## Thioredoxin domain-containing protein (GLYMA_14G070500) in Glycine max

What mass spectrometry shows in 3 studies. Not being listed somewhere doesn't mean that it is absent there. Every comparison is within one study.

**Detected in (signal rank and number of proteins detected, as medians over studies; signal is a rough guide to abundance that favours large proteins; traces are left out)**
• leaf (Glycine max with Tetranychus urticae) | #350 of 840 (1 study)
• leaf | #840 of 1800 (3 studies, 330 to 900)

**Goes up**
• leaves of soybean plants (Glycine max) | Tetranychus urticae infestation (21 days) vs not infested | 3x (n=3)